Title: Crtam, Cytotoxic and regulatory T-cell molecule in Mus musculus

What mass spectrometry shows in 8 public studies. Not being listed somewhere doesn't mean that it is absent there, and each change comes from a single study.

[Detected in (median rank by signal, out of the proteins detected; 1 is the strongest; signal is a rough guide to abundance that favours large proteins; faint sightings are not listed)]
- T-cell blasts | rank 2200 of 4100 (1 study)
- cytotoxic T cells | rank 2800 of 6800 (2 studies, 2200 to 3400)
- CD8+ T cells | rank 4200 of 7500 (2 studies, 3500 to 4900)

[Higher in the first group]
- primary CD4+ T cells from mice transduced with an empty vector | CD3/CD28 activation for 24 h vs non-stimulated, empty vector | quantified only in Control 24 h (n=4)
- primary CD4+ T cells from mice transduced with an empty vector | CD3/CD28 activation for 48 h vs non-stimulated, empty vector | quantified only in Control 48 h (n=4)
- CD8+ T cells from wild-type mice | CD3/CD28 stimulation for 48 h vs not stimulated, Foxk1 knockout | quantified only in KO 48 h (n=4)
- cytotoxic CD8+ T cells (CTL) generated in culture from P14 TCR-transgenic mouse lymphocytes | TCR restimulation (4 h) vs unstimulated | quantified only in TCR 4 h (n=3)

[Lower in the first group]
- primary CD4+ T cells from mice transduced with a Foxk1 vector vs primary CD4+ T cells from mice transduced with an empty vector | FOXK1 overexpression vs empty vector, both activated with CD3/CD28 for 48 h | 1.9x (n=4)
- mouse cytotoxic T lymphocytes (CD8+ effector T cells) expanded in culture | doxycycline (4.5 h) vs untreated, both IL-2 maintained without restimulation | 24x (n=4)
- mouse cytotoxic T lymphocytes (CD8+ effector T cells) expanded in culture | doxycycline (4.5 h) vs untreated, both restimulated with anti-CD3 | 7x (n=4)

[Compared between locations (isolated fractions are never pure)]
- Mus musculus T-cell blasts | TIS vs parental cell lysate | quantified only in CD8 T cells (n=3)
- Mus musculus T-cell blasts | CD8+ vs CD4+ T-cell blast lysate | quantified only in CD8 T cells (n=3)